== Small-molecule profile of glucose-fed Auxenochlorella protothecoides cultures without added thiamine metabolites ==

Auxenochlorella protothecoides is a unicellular green alga that can use glucose as a carbon source. It was grown with glucose in bioreactors without added thiamine or its pyrimidine precursor HMP, and was sampled daily over five days. Cells were quenched in cold methanol, freeze-dried and extracted, and the derivatized polar and lipophilic small molecules were measured by gas chromatography–time-of-flight mass spectrometry. Thiamine is the precursor of thiamine pyrophosphate, a cofactor for pyruvate dehydrogenase, 2-oxoglutarate dehydrogenase and transketolase, which links it to central carbon metabolism.

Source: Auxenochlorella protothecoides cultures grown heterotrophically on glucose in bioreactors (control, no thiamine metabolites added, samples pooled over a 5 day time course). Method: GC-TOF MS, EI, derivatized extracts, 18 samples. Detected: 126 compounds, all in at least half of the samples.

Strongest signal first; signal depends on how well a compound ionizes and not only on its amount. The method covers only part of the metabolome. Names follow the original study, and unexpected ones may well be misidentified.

Phosphate
Alanine
Sucrose
Proline
Stearic acid
Glutamic acid
Pyroglutamic acid
Serine
Palmitic acid
Pelargonic acid
Valine
Benzoic acid
Spermidine
Citric acid
Lysine
Threonine
Lauric acid
Pyrophosphate
Glycine
Glycerol 3-phosphate
Phytol
Putrescine
Ethanolamine
Leucine
Isoleucine
Glutamine
Lactic acid
N-Methylalanine
Fumaric acid
Malic acid
Pyruvic acid
Tyrosine
Tryptophan
Ornithine
1,5-Anhydroglucitol
Urea
Aspartic acid
Succinic acid
Glycolic acid
Glucose
Galactinol
Asparagine
2-Oxoglutaric acid
Capric acid
Zymosterol
Pentadecanoic acid
Arachidic acid
myo-Inositol
Pyrrole-2-carboxylic acid
trans-4-Hydroxyproline
Isocitric acid
Myristic acid
Adenosine
Ribonic acid
Phenylalanine
alpha-Tocopherol
UDP-glucuronic acid
AMP
Glycerol 3-galactoside
Threonic acid
Citrulline
2-Ketoisocaproic acid
Norvaline
Adenine
MG 18:1
Trehalose
Glyceric acid
N-Acetylornithine
Octadecanol
Glucose 1-phosphate
Raffinose
Sorbitol
Glycylproline
Methionine
Glutathione
Phosphoethanolamine
N-Acetylmannosamine
Oxalic acid
Linoleic acid
Oleic acid
Erythritol
Aminomalonic acid
Glucoheptulose
MG 16:0
Nicotinamide
3-Phosphoglyceric acid
Maltose
Lyxitol
Methyl galactoside
beta-Alanine
N-Acetylglutamic acid
Uracil
Ergosterol
Xylitol
Inositol 4-phosphate
5'-Methylthioadenosine
2,5-Dihydroxypyrazine
Inulotriose
Guanidinosuccinic acid
Ribitol
Phosphoenolpyruvic acid
4-Hydroxybenzoic acid
UDP-N-acetylglucosamine
Inosine
Hexitol
2-Hydroxyglutaric acid
Galactonic acid
N-Acetylaspartic acid
Aconitic acid
UMP
Fructose
Glucose 6-phosphate
1,2-Anhydro-myo-inositol
Pentitol
Isothreonic acid
Isoribose
2-Aminoadipic acid
Homoserine
Galactose 6-phosphate
Cysteinylglycine
Trehalose 6-phosphate
Uridine
Ribose 5-phosphate
Maltotriose
Guanosine
Xylose

Free phosphate, alanine, sucrose, proline, stearic acid and glutamic acid give the strongest signals; other saturated fatty acids and the polyamines spermidine and putrescine appear further down. TCA-cycle acids such as citric, fumaric, malic and succinic acid are detected at much lower levels. The replicates are repeated samplings of three cultures over five days of culture, so they are not independent and they mix growth phases.